== Bos taurus CHMP1A (Charged multivesicular body protein 1A) ==

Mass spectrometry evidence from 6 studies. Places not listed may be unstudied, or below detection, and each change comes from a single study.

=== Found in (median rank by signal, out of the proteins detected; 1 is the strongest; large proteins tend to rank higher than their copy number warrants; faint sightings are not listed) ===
MDBK cells — no. 920 of 3100 (1 study)
MDBK cells (Bos taurus with Caprine alphaherpesvirus 1) — no. 950 of 3100 (1 study)
arcuate nucleus — no. 2500 of 4300 (1 study)
testis — no. 2800 of 4400 (1 study)
granulosa cells — no. 2800 of 4100 (1 study)
kidney — no. 3500 of 5200 (1 study)

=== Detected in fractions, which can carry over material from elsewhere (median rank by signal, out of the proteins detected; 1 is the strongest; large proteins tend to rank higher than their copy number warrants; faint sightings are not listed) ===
rod outer segments, membranes — no. 590 of 2900 (1 study)